## PDE9A (High affinity cGMP-specific 3',5'-cyclic phosphodiesterase 9A) in Homo sapiens

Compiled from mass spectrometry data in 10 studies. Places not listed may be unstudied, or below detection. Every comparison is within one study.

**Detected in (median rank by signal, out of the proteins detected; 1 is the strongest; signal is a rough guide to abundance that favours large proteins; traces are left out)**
T-REx-293 cells	rank 5400 of 8900 (1 study)
VCaP cells	rank 4900 of 7100 (1 study)

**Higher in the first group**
human Huh7 hepatoma cells | 10 mM FAC vs untreated | 1.8x (n=4)
human Huh7 hepatoma cells | 10 mM FAC with copper vs untreated | 1.9x (n=4)

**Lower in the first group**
H9 human embryonic stem cells differentiating into induced neurons by NGN2 induction | day 1 vs day 0 of neuronal differentiation | 1.8x (n=2)
H9 human embryonic stem cells differentiating into induced neurons by NGN2 induction | day 2 vs day 0 of neuronal differentiation | 1.7x (n=2)
H9 human embryonic stem cells differentiating into induced neurons by NGN2 induction | day 4 vs day 0 of neuronal differentiation | 2.8x (n=2)
H9 human embryonic stem cells differentiating into induced neurons by NGN2 induction | day 6 vs day 0 of neuronal differentiation | 1.6x (n=2); this study has 3 more such comparisons
human iPSC-derived cells carrying doxycycline-inducible NGN2, cultured feeder-free | day 14 of neuronal induction vs undifferentiated iPSCs | quantified only in iPSC (n=3)
human iPSC-derived cardiomyocytes | day 60 vs day 5 of maturation, cTnC D65A mutant | 4.9x (n=3)
human Ff-I01 iPSCs differentiated into hepatocyte-like cells in 2D culture | day 4 of differentiation vs day 0 iPSCs | 2.2x (n=2)
human NCI-H660 cells | compound T (48 h) vs DMSO | 1.6x (n=3)
human SW1222 colorectal cancer cells | acidic pH 6.4 vs pH 7.4, both in hypoxia | 3x (n=3)

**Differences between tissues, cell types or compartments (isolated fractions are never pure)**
human neural stem cells | nucleus vs whole cell input | 1.9x higher (n=4)
human neural stem cells | nucleus vs cytosol | 1.7x higher (n=4)